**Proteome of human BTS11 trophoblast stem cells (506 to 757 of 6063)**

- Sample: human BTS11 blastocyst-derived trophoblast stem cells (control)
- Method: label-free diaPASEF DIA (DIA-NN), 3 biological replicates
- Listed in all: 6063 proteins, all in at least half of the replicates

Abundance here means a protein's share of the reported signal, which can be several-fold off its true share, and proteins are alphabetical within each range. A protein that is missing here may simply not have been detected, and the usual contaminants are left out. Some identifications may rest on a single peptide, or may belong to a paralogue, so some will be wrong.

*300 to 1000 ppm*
{"Gene": "ABCE1", "Protein id": "P61221", "Description": "ATP-binding cassette sub-family E member 1"}
{"Gene": "ACAT2", "Protein id": "Q9BWD1", "Description": "Acetyl-CoA acetyltransferase, cytosolic"}
{"Gene": "ADH5", "Protein id": "P11766", "Description": "Alcohol dehydrogenase class-3"}
{"Gene": "AHSA1", "Protein id": "O95433", "Description": "Activator of 90 kDa heat shock protein ATPase homolog 1"}
{"Gene": "ALDH2", "Protein id": "P05091", "Description": "Aldehyde dehydrogenase, mitochondrial"}
{"Gene": "ANXA11", "Protein id": "P50995", "Description": "Annexin A11"}
{"Gene": "AP2B1/AP1B1", "Protein id": "P63010", "Description": "AP-2 complex subunit beta"}
{"Gene": "APEX1", "Protein id": "P27695", "Description": "DNA repair nuclease/redox regulator APEX1"}
{"Gene": "API5", "Protein id": "Q9BZZ5", "Description": "Apoptosis inhibitor 5"}
{"Gene": "ARID3A", "Protein id": "Q99856", "Description": "AT-rich interactive domain-containing protein 3A"}
{"Gene": "ARPC4", "Protein id": "P59998", "Description": "Actin-related protein 2/3 complex subunit 4"}
{"Gene": "ARPC5", "Protein id": "O15511", "Description": "Actin-related protein 2/3 complex subunit 5"}
{"Gene": "ATP2A2", "Protein id": "P16615", "Description": "Sarcoplasmic/endoplasmic reticulum calcium ATPase 2"}
{"Gene": "ATP5F1D", "Protein id": "P30049", "Description": "ATP synthase F(1) complex subunit delta, mitochondrial"}
{"Gene": "ATP6V1A", "Protein id": "P38606", "Description": "V-type proton ATPase catalytic subunit A"}
{"Gene": "ATP6V1B1/ATP6V1B2", "Protein id": "P15313", "Description": "V-type proton ATPase subunit B, kidney isoform"}
{"Gene": "ATP6V1E1", "Protein id": "P36543", "Description": "V-type proton ATPase subunit E 1"}
{"Gene": "CACYBP", "Protein id": "Q9HB71", "Description": "Calcyclin-binding protein"}
{"Gene": "CAD", "Protein id": "P27708", "Description": "Multifunctional protein CAD"}
{"Gene": "CAPNS1", "Protein id": "P04632", "Description": "Calpain small subunit 1"}
{"Gene": "CARHSP1", "Protein id": "Q9Y2V2", "Description": "Calcium-regulated heat-stable protein 1"}
{"Gene": "CDH1", "Protein id": "P12830", "Description": "Cadherin-1"}
{"Gene": "CLPB", "Protein id": "Q9H078", "Description": "Mitochondrial disaggregase"}
{"Gene": "CLTA", "Protein id": "P09496", "Description": "Clathrin light chain A"}
{"Gene": "CNN3/CNN2", "Protein id": "Q15417", "Description": "Calponin-3"}
{"Gene": "COPA", "Protein id": "P53621", "Description": "Coatomer subunit alpha"}
{"Gene": "COPB2", "Protein id": "P35606", "Description": "Coatomer subunit beta'"}
{"Gene": "COPG1", "Protein id": "Q9Y678", "Description": "Coatomer subunit gamma-1"}
{"Gene": "COX6C", "Protein id": "P09669", "Description": "Cytochrome c oxidase subunit 6C"}
{"Gene": "CRABP2", "Protein id": "P29373", "Description": "Cellular retinoic acid-binding protein 2"}
{"Gene": "CRYZ", "Protein id": "Q08257", "Description": "Quinone oxidoreductase"}
{"Gene": "CSTB", "Protein id": "P04080", "Description": "Cystatin-B"}
{"Gene": "CTNNA2/CTNNA1", "Protein id": "P26232", "Description": "Catenin alpha-2"}
{"Gene": "DARS1", "Protein id": "P14868", "Description": "Aspartate--tRNA ligase, cytoplasmic"}
{"Gene": "DDB1", "Protein id": "Q16531", "Description": "DNA damage-binding protein 1"}
{"Gene": "DDX1", "Protein id": "Q92499", "Description": "ATP-dependent RNA helicase DDX1"}
{"Gene": "DDX17", "Protein id": "Q92841", "Description": "Probable ATP-dependent RNA helicase DDX17"}
{"Gene": "DHCR7", "Protein id": "Q9UBM7", "Description": "7-dehydrocholesterol reductase"}
{"Gene": "DLAT", "Protein id": "P10515", "Description": "Dihydrolipoyllysine-residue acetyltransferase component of pyruvate dehydrogenase complex, mitochondrial"}
{"Gene": "DLST", "Protein id": "P36957", "Description": "Dihydrolipoyllysine-residue succinyltransferase component of 2-oxoglutarate dehydrogenase complex, mitochondrial"}
{"Gene": "DNAJC8", "Protein id": "O75937", "Description": "DnaJ homolog subfamily C member 8"}
{"Gene": "DYNC1H1", "Protein id": "Q14204", "Description": "Cytoplasmic dynein 1 heavy chain 1"}
{"Gene": "EDF1", "Protein id": "O60869", "Description": "Endothelial differentiation-related factor 1"}
{"Gene": "EIF3C/EIF3CL", "Protein id": "Q99613", "Description": "Eukaryotic translation initiation factor 3 subunit C"}
{"Gene": "EIF3H", "Protein id": "O15372", "Description": "Eukaryotic translation initiation factor 3 subunit H"}
{"Gene": "EIF3K", "Protein id": "Q9UBQ5", "Description": "Eukaryotic translation initiation factor 3 subunit K"}
{"Gene": "EIF4E", "Protein id": "P06730", "Description": "Eukaryotic translation initiation factor 4E"}
{"Gene": "ELAVL1", "Protein id": "Q15717", "Description": "ELAV-like protein 1"}
{"Gene": "EPRS1", "Protein id": "P07814", "Description": "Bifunctional glutamate/proline--tRNA ligase"}
{"Gene": "ETF1", "Protein id": "P62495", "Description": "Eukaryotic peptide chain release factor subunit 1"}
{"Gene": "EWSR1", "Protein id": "Q01844", "Description": "RNA-binding protein EWS"}
{"Gene": "FARSA", "Protein id": "Q9Y285", "Description": "Phenylalanine--tRNA ligase alpha subunit"}
{"Gene": "FDFT1", "Protein id": "P37268", "Description": "Squalene synthase"}
{"Gene": "FUBP1", "Protein id": "Q96AE4", "Description": "Far upstream element-binding protein 1"}
{"Gene": "G3BP1", "Protein id": "Q13283", "Description": "Ras GTPase-activating protein-binding protein 1"}
{"Gene": "GFPT1", "Protein id": "Q06210", "Description": "Glutamine--fructose-6-phosphate aminotransferase [isomerizing] 1"}
{"Gene": "GLRX3", "Protein id": "O76003", "Description": "Glutaredoxin-3"}
{"Gene": "GSTM3/GSTM2/GSTM5", "Protein id": "P21266", "Description": "Glutathione S-transferase Mu 3"}
{"Gene": "H1-0", "Protein id": "P07305", "Description": "Histone H1.0"}
{"Gene": "HADHB", "Protein id": "P55084", "Description": "Trifunctional enzyme subunit beta, mitochondrial"}
{"Gene": "HDAC1/HDAC2", "Protein id": "Q13547", "Description": "Histone deacetylase 1"}
{"Gene": "HK1", "Protein id": "P19367", "Description": "Hexokinase-1"}
{"Gene": "HMOX1", "Protein id": "P09601", "Description": "Heme oxygenase 1"}
{"Gene": "HNRNPCL1/HNRNPC/HNRNPCL2/…", "Protein id": "O60812", "Description": "Heterogeneous nuclear ribonucleoprotein C-like 1"}
{"Gene": "HNRNPL", "Protein id": "P14866", "Description": "Heterogeneous nuclear ribonucleoprotein L"}
{"Gene": "HSD17B10", "Protein id": "Q99714", "Description": "3-hydroxyacyl-CoA dehydrogenase type-2"}
{"Gene": "HSD17B12", "Protein id": "Q53GQ0", "Description": "Very-long-chain 3-oxoacyl-CoA reductase"}
{"Gene": "IPO5", "Protein id": "O00410", "Description": "Importin-5"}
{"Gene": "ISYNA1", "Protein id": "Q9NPH2", "Description": "Inositol-3-phosphate synthase 1"}
{"Gene": "ITGB1", "Protein id": "P05556", "Description": "Integrin beta-1"}
{"Gene": "LIMA1", "Protein id": "Q9UHB6", "Description": "LIM domain and actin-binding protein 1"}
{"Gene": "LIMD2/LIMA1", "Protein id": "Q9BT23", "Description": "LIM domain-containing protein 2"}
{"Gene": "LMAN2", "Protein id": "Q12907", "Description": "Vesicular integral-membrane protein VIP36"}
{"Gene": "LMNB2", "Protein id": "Q03252", "Description": "Lamin-B2"}
{"Gene": "LTA4H", "Protein id": "P09960", "Description": "Leukotriene A-4 hydrolase"}
{"Gene": "MAGEA1/MAGEA4/MAGEA8/…", "Protein id": "P43355", "Description": "Melanoma-associated antigen 1"}
{"Gene": "MAGEA4", "Protein id": "P43358", "Description": "Melanoma-associated antigen 4"}
{"Gene": "MCM2", "Protein id": "P49736", "Description": "DNA replication licensing factor MCM2"}
{"Gene": "MVP", "Protein id": "Q14764", "Description": "Major vault protein"}
{"Gene": "MYH7B/MYH3/MYH1/…", "Protein id": "A7E2Y1", "Description": "Myosin-7B"}
{"Gene": "NACA", "Protein id": "Q13765", "Description": "Nascent polypeptide-associated complex subunit alpha"}
{"Gene": "NAP1L1/NAP1L4", "Protein id": "P55209", "Description": "Nucleosome assembly protein 1-like 1"}
{"Gene": "NUTF2", "Protein id": "P61970", "Description": "Nuclear transport factor 2"}
{"Gene": "OLA1", "Protein id": "Q9NTK5", "Description": "Obg-like ATPase 1"}
{"Gene": "PACSIN2", "Protein id": "Q9UNF0", "Description": "Protein kinase C and casein kinase substrate in neurons protein 2"}
{"Gene": "PFDN2", "Protein id": "Q9UHV9", "Description": "Prefoldin subunit 2"}
{"Gene": "PGAM1", "Protein id": "P18669", "Description": "Phosphoglycerate mutase 1"}
{"Gene": "PGRMC1", "Protein id": "O00264", "Description": "Membrane-associated progesterone receptor component 1"}
{"Gene": "PGRMC2", "Protein id": "O15173", "Description": "Membrane-associated progesterone receptor component 2"}
{"Gene": "PPA2", "Protein id": "Q9H2U2", "Description": "Inorganic pyrophosphatase 2, mitochondrial"}
{"Gene": "PRPF19", "Protein id": "Q9UMS4", "Description": "Pre-mRNA-processing factor 19"}
{"Gene": "PSAT1", "Protein id": "Q9Y617", "Description": "Phosphoserine aminotransferase"}
{"Gene": "PSMB2", "Protein id": "P49721", "Description": "Proteasome subunit beta type-2"}
{"Gene": "PSMC3", "Protein id": "P17980", "Description": "26S proteasome regulatory subunit 6A"}
{"Gene": "PSMC4", "Protein id": "P43686", "Description": "26S proteasome regulatory subunit 6B"}
{"Gene": "PSMC5", "Protein id": "P62195", "Description": "26S proteasome regulatory subunit 8"}
{"Gene": "PSMD11", "Protein id": "O00231", "Description": "26S proteasome non-ATPase regulatory subunit 11"}
{"Gene": "PSMD13", "Protein id": "Q9UNM6", "Description": "26S proteasome non-ATPase regulatory subunit 13"}
{"Gene": "PSMD14", "Protein id": "O00487", "Description": "26S proteasome non-ATPase regulatory subunit 14"}
{"Gene": "PSMD3", "Protein id": "O43242", "Description": "26S proteasome non-ATPase regulatory subunit 3"}
{"Gene": "PSMD8", "Protein id": "P48556", "Description": "26S proteasome non-ATPase regulatory subunit 8"}
{"Gene": "QPRT", "Protein id": "Q15274", "Description": "Nicotinate-nucleotide pyrophosphorylase [carboxylating]"}
{"Gene": "RAB2A/RAB2B", "Protein id": "P61019", "Description": "Ras-related protein Rab-2A"}
{"Gene": "RAC1", "Protein id": "P63000", "Description": "Ras-related C3 botulinum toxin substrate 1"}
{"Gene": "RAC3/RAC1", "Protein id": "P60763", "Description": "Ras-related C3 botulinum toxin substrate 3"}
{"Gene": "RAD23A/RAD23B", "Protein id": "P54725", "Description": "UV excision repair protein RAD23 homolog A"}
{"Gene": "RANGAP1", "Protein id": "P46060", "Description": "Ran GTPase-activating protein 1"}
{"Gene": "RBMX/RBMXL1", "Protein id": "P38159", "Description": "RNA-binding motif protein, X chromosome"}
{"Gene": "RCC1", "Protein id": "P18754", "Description": "Regulator of chromosome condensation"}
{"Gene": "RTCB", "Protein id": "Q9Y3I0", "Description": "RNA-splicing ligase RtcB homolog"}
{"Gene": "S100A13", "Protein id": "Q99584", "Description": "Protein S100-A13"}
{"Gene": "SARNP", "Protein id": "P82979", "Description": "SAP domain-containing ribonucleoprotein"}
{"Gene": "SARS1", "Protein id": "P49591", "Description": "Serine--tRNA ligase, cytoplasmic"}
{"Gene": "SEC22B", "Protein id": "O75396", "Description": "Vesicle-trafficking protein SEC22b"}
{"Gene": "SEPTIN9", "Protein id": "Q9UHD8", "Description": "Septin-9"}
{"Gene": "SET", "Protein id": "Q01105", "Description": "Protein SET"}
{"Gene": "SFXN1", "Protein id": "Q9H9B4", "Description": "Sideroflexin-1"}
{"Gene": "SH3BGRL3", "Protein id": "Q9H299", "Description": "SH3 domain-binding glutamic acid-rich-like protein 3"}
{"Gene": "SLC25A1", "Protein id": "P53007", "Description": "Tricarboxylate transport protein, mitochondrial"}
{"Gene": "SMS", "Protein id": "P52788", "Description": "Spermine synthase"}
{"Gene": "SRM", "Protein id": "P19623", "Description": "Spermidine synthase"}
{"Gene": "SSBP1", "Protein id": "Q04837", "Description": "Single-stranded DNA-binding protein, mitochondrial"}
{"Gene": "TARS1", "Protein id": "P26639", "Description": "Threonine--tRNA ligase 1, cytoplasmic"}
{"Gene": "TFG", "Protein id": "Q92734", "Description": "Protein TFG"}
{"Gene": "TFRC", "Protein id": "P02786", "Description": "Transferrin receptor protein 1"}
{"Gene": "TMED10", "Protein id": "P49755", "Description": "Transmembrane emp24 domain-containing protein 10"}
{"Gene": "TMED9", "Protein id": "Q9BVK6", "Description": "Transmembrane emp24 domain-containing protein 9"}
{"Gene": "TMEM97", "Protein id": "Q5BJF2", "Description": "Sigma intracellular receptor 2"}
{"Gene": "TXNDC17", "Protein id": "Q9BRA2", "Description": "Thioredoxin domain-containing protein 17"}
{"Gene": "TXNRD1", "Protein id": "Q16881", "Description": "Thioredoxin reductase 1, cytoplasmic"}
{"Gene": "UBE2L3/UBE2L5", "Protein id": "P68036", "Description": "Ubiquitin-conjugating enzyme E2 L3"}
{"Gene": "UBL5", "Protein id": "Q9BZL1", "Description": "Ubiquitin-like protein 5"}
{"Gene": "UQCR10", "Protein id": "Q9UDW1", "Description": "Cytochrome b-c1 complex subunit 9"}
{"Gene": "USP14", "Protein id": "P54578", "Description": "Ubiquitin carboxyl-terminal hydrolase 14"}
{"Gene": "VARS1", "Protein id": "P26640", "Description": "Valine--tRNA ligase"}
{"Gene": "WDR81", "Protein id": "Q562E7", "Description": "WD repeat-containing protein 81"}
{"Gene": "YARS1", "Protein id": "P54577", "Description": "Tyrosine--tRNA ligase, cytoplasmic"}
{"Gene": "YBX3/YBX1/YBX2", "Protein id": "P16989", "Description": "Y-box-binding protein 3"}

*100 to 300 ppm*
{"Gene name": "ACOT7", "Accession": "O00154", "Name": "Cytosolic acyl coenzyme A thioester hydrolase"}
{"Gene name": "ACTR1B/ACTR1A", "Accession": "P42025", "Name": "Beta-centractin"}
{"Gene name": "ACTR3", "Accession": "P61158", "Name": "Actin-related protein 3"}
{"Gene name": "AK2", "Accession": "P54819", "Name": "Adenylate kinase 2, mitochondrial"}
{"Gene name": "ALDH18A1", "Accession": "P54886", "Name": "Delta-1-pyrroline-5-carboxylate synthase"}
{"Gene name": "ALDH7A1", "Accession": "P49419", "Name": "Alpha-aminoadipic semialdehyde dehydrogenase"}
{"Gene name": "ANXA7", "Accession": "P20073", "Name": "Annexin A7"}
{"Gene name": "APEH", "Accession": "P13798", "Name": "Acylamino-acid-releasing enzyme"}
{"Gene name": "ARL3", "Accession": "P36405", "Name": "ADP-ribosylation factor-like protein 3"}
{"Gene name": "ARL6IP5", "Accession": "O75915", "Name": "PRA1 family protein 3"}
{"Gene name": "ARPC2", "Accession": "O15144", "Name": "Actin-related protein 2/3 complex subunit 2"}
{"Gene name": "ATAD3B/ATAD3A/ATAD3C", "Accession": "Q5T9A4", "Name": "ATPase family AAA domain-containing protein 3B"}
{"Gene name": "ATP5MG", "Accession": "O75964", "Name": "ATP synthase F(0) complex subunit g, mitochondrial"}
{"Gene name": "BANF1", "Accession": "O75531", "Name": "Barrier-to-autointegration factor"}
{"Gene name": "BUB3", "Accession": "O43684", "Name": "Mitotic checkpoint protein BUB3"}
{"Gene name": "BZW1/BZW2", "Accession": "Q7L1Q6", "Name": "eIF5-mimic protein 2"}
{"Gene name": "C1QBP", "Accession": "Q07021", "Name": "Complement component 1 Q subcomponent-binding protein, mitochondrial"}
{"Gene name": "CALD1", "Accession": "Q05682", "Name": "Caldesmon"}
{"Gene name": "CAPRIN1", "Accession": "Q14444", "Name": "Caprin-1"}
{"Gene name": "CD151", "Accession": "P48509", "Name": "CD151 antigen"}
{"Gene name": "CDV3", "Accession": "Q9UKY7", "Name": "Protein CDV3 homolog"}
{"Gene name": "CELF1", "Accession": "Q92879", "Name": "CUGBP Elav-like family member 1"}
{"Gene name": "CHMP1A", "Accession": "Q9HD42", "Name": "Charged multivesicular body protein 1a"}
{"Gene name": "CKMT1A", "Accession": "P12532", "Name": "Creatine kinase U-type, mitochondrial"}
{"Gene name": "CNN2", "Accession": "Q99439", "Name": "Calponin-2"}
{"Gene name": "COPB1", "Accession": "P53618", "Name": "Coatomer subunit beta"}
{"Gene name": "COPZ1", "Accession": "P61923", "Name": "Coatomer subunit zeta-1"}
{"Gene name": "CTNNB1", "Accession": "P35222", "Name": "Catenin beta-1"}
{"Gene name": "CTPS1", "Accession": "P17812", "Name": "CTP synthase 1"}
{"Gene name": "CYB5R3", "Accession": "P00387", "Name": "NADH-cytochrome b5 reductase 3"}
{"Gene name": "CYC1", "Accession": "P08574", "Name": "Cytochrome c1, heme protein, mitochondrial"}
{"Gene name": "CYRIB/CYRIA", "Accession": "Q9NUQ9", "Name": "CYFIP-related Rac1 interactor B"}
{"Gene name": "DBI", "Accession": "P07108", "Name": "Acyl-CoA-binding protein"}
{"Gene name": "DNM1L", "Accession": "O00429", "Name": "Dynamin-1-like protein"}
{"Gene name": "DYNLL1/DYNLL2", "Accession": "P63167", "Name": "Dynein light chain 1, cytoplasmic"}
{"Gene name": "EEF1E1", "Accession": "O43324", "Name": "Eukaryotic translation elongation factor 1 epsilon-1"}
{"Gene name": "EFTUD2", "Accession": "Q15029", "Name": "116 kDa U5 small nuclear ribonucleoprotein component"}
{"Gene name": "EIF3F", "Accession": "O00303", "Name": "Eukaryotic translation initiation factor 3 subunit F"}
{"Gene name": "EIF3I", "Accession": "Q13347", "Name": "Eukaryotic translation initiation factor 3 subunit I"}
{"Gene name": "EIF3J", "Accession": "O75822", "Name": "Eukaryotic translation initiation factor 3 subunit J"}
{"Gene name": "EPS8L2", "Accession": "Q9H6S3", "Name": "Epidermal growth factor receptor kinase substrate 8-like protein 2"}
{"Gene name": "ERP44", "Accession": "Q9BS26", "Name": "Endoplasmic reticulum resident protein 44"}
{"Gene name": "FARSB", "Accession": "Q9NSD9", "Name": "Phenylalanine--tRNA ligase beta subunit"}
{"Gene name": "GLOD4", "Accession": "Q9HC38", "Name": "Glyoxalase domain-containing protein 4"}
{"Gene name": "GLUD1/GLUD2", "Accession": "P00367", "Name": "Glutamate dehydrogenase 1, mitochondrial"}
{"Gene name": "GNB1/GNB2/GNB4", "Accession": "P62873", "Name": "Guanine nucleotide-binding protein G(I)/G(S)/G(T) subunit beta-1"}
{"Gene name": "GPX1", "Accession": "P07203", "Name": "Glutathione peroxidase 1"}
{"Gene name": "GRPEL1", "Accession": "Q9HAV7", "Name": "GrpE protein homolog 1, mitochondrial"}
{"Gene name": "H2AC21", "Accession": "Q8IUE6", "Name": "Histone H2A type 2-B"}
{"Gene name": "H3-7", "Accession": "Q5TEC6", "Name": "Histone H3-7"}
{"Gene name": "HAS1", "Accession": "Q92839", "Name": "Hyaluronan synthase 1"}
{"Gene name": "HYOU1", "Accession": "Q9Y4L1", "Name": "Hypoxia up-regulated protein 1"}
{"Gene name": "IARS1", "Accession": "P41252", "Name": "Isoleucine--tRNA ligase, cytoplasmic"}
{"Gene name": "IER5", "Accession": "Q5VY09", "Name": "Immediate early response gene 5 protein"}
{"Gene name": "ILF2", "Accession": "Q12905", "Name": "Interleukin enhancer-binding factor 2"}
{"Gene name": "LAMC1", "Accession": "P11047", "Name": "Laminin subunit gamma-1"}
{"Gene name": "LIN28B", "Accession": "Q6ZN17", "Name": "Protein lin-28 homolog B"}
{"Gene name": "LMNB1", "Accession": "P20700", "Name": "Lamin-B1"}
{"Gene name": "LSM3", "Accession": "P62310", "Name": "U6 snRNA-associated Sm-like protein LSm3"}
{"Gene name": "LYPLA1", "Accession": "O75608", "Name": "Acyl-protein thioesterase 1"}
{"Gene name": "LYPLA2", "Accession": "O95372", "Name": "Acyl-protein thioesterase 2"}
{"Gene name": "MACROH2A1", "Accession": "O75367", "Name": "Core histone macro-H2A.1"}
{"Gene name": "MAP2K2", "Accession": "P36507", "Name": "Dual specificity mitogen-activated protein kinase kinase 2"}
{"Gene name": "MAPRE1", "Accession": "Q15691", "Name": "Microtubule-associated protein RP/EB family member 1"}
{"Gene name": "MATR3", "Accession": "P43243", "Name": "Matrin-3"}
{"Gene name": "MCM3", "Accession": "P25205", "Name": "DNA replication licensing factor MCM3"}
{"Gene name": "MCM5", "Accession": "P33992", "Name": "DNA replication licensing factor MCM5"}
{"Gene name": "MCM7", "Accession": "P33993", "Name": "DNA replication licensing factor MCM7"}
{"Gene name": "MRPS28", "Accession": "Q9Y2Q9", "Name": "Small ribosomal subunit protein bS1m"}
{"Gene name": "MYADM", "Accession": "Q96S97", "Name": "Myeloid-associated differentiation marker"}
{"Gene name": "MYOF", "Accession": "Q9NZM1", "Name": "Myoferlin"}
{"Gene name": "NAP1L4", "Accession": "Q99733", "Name": "Nucleosome assembly protein 1-like 4"}
{"Gene name": "NARS1", "Accession": "O43776", "Name": "Asparagine--tRNA ligase, cytoplasmic"}
{"Gene name": "NUDT21", "Accession": "O43809", "Name": "Cleavage and polyadenylation specificity factor subunit 5"}
{"Gene name": "PABPC4", "Accession": "Q13310", "Name": "Polyadenylate-binding protein 4"}
{"Gene name": "PFAS", "Accession": "O15067", "Name": "Phosphoribosylformylglycinamidine synthase"}
{"Gene name": "PGM1", "Accession": "P36871", "Name": "Phosphoglucomutase-1"}
{"Gene name": "PLS3", "Accession": "P13797", "Name": "Plastin-3"}
{"Gene name": "POR", "Accession": "P16435", "Name": "NADPH--cytochrome P450 reductase"}
{"Gene name": "PPP2CB/PPP2CA", "Accession": "P62714", "Name": "Serine/threonine-protein phosphatase 2A catalytic subunit beta isoform"}
{"Gene name": "PSMA3", "Accession": "P25788", "Name": "Proteasome subunit alpha type-3"}
{"Gene name": "PSMB4", "Accession": "P28070", "Name": "Proteasome subunit beta type-4"}
{"Gene name": "QARS1", "Accession": "P47897", "Name": "Glutamine--tRNA ligase"}
{"Gene name": "RAB18", "Accession": "Q9NP72", "Name": "Ras-related protein Rab-18"}
{"Gene name": "RAB35", "Accession": "Q15286", "Name": "Ras-related protein Rab-35"}
{"Gene name": "RAB5C", "Accession": "P51148", "Name": "Ras-related protein Rab-5C"}
{"Gene name": "RBBP7", "Accession": "Q16576", "Name": "Histone-binding protein RBBP7"}
{"Gene name": "RDX", "Accession": "P35241", "Name": "Radixin"}
{"Gene name": "RNH1", "Accession": "P13489", "Name": "Ribonuclease inhibitor"}
{"Gene name": "RNPS1", "Accession": "Q15287", "Name": "RNA-binding protein with serine-rich domain 1"}
{"Gene name": "RPL37A/RPL37AP8", "Accession": "P61513", "Name": "Large ribosomal subunit protein eL43"}
{"Gene name": "RRAS/RRAS2", "Accession": "P10301", "Name": "Ras-related protein R-Ras"}
{"Gene name": "RSL1D1", "Accession": "O76021", "Name": "Ribosomal L1 domain-containing protein 1"}
{"Gene name": "RTN4", "Accession": "Q9NQC3", "Name": "Reticulon-4"}
{"Gene name": "S100P", "Accession": "P25815", "Name": "Protein S100-P"}
{"Gene name": "SCP2", "Accession": "P22307", "Name": "Sterol carrier protein 2"}
{"Gene name": "SEC11A", "Accession": "P67812", "Name": "Signal peptidase complex catalytic subunit SEC11A"}
{"Gene name": "SEPTIN7/SEPTIN14", "Accession": "Q16181", "Name": "Septin-7"}
{"Gene name": "SF3B2", "Accession": "Q13435", "Name": "Splicing factor 3B subunit 2"}
{"Gene name": "SLC25A12/SLC25A13", "Accession": "O75746", "Name": "Electrogenic aspartate/glutamate antiporter SLC25A12, mitochondrial"}
{"Gene name": "SLC44A2", "Accession": "Q8IWA5", "Name": "Choline transporter-like protein 2"}
{"Gene name": "SNU13", "Accession": "P55769", "Name": "NHP2-like protein 1"}
{"Gene name": "SPCS2", "Accession": "Q15005", "Name": "Signal peptidase complex subunit 2"}
{"Gene name": "SRI", "Accession": "P30626", "Name": "Sorcin"}
{"Gene name": "STK3", "Accession": "Q13188", "Name": "Serine/threonine-protein kinase 3"}
{"Gene name": "STS", "Accession": "P08842", "Name": "Steryl-sulfatase"}
{"Gene name": "SUMO1P1/SUMO1", "Accession": "G2XKQ0", "Name": "Small ubiquitin-related modifier 5"}
{"Gene name": "TES", "Accession": "Q9UGI8", "Name": "Testin"}
{"Gene name": "TMX1", "Accession": "Q9H3N1", "Name": "Thioredoxin-related transmembrane protein 1"}
{"Gene name": "TXNDC5", "Accession": "Q8NBS9", "Name": "Thioredoxin domain-containing protein 5"}
{"Gene name": "UBE2E1/UBE2E3/UBE2E2", "Accession": "P51965", "Name": "Ubiquitin-conjugating enzyme E2 E1"}
{"Gene name": "VAPA", "Accession": "Q9P0L0", "Name": "Vesicle-associated membrane protein-associated protein A"}
{"Gene name": "VPS26A", "Accession": "O75436", "Name": "Vacuolar protein sorting-associated protein 26A"}
{"Gene name": "WDR77", "Accession": "Q9BQA1", "Name": "Methylosome protein WDR77"}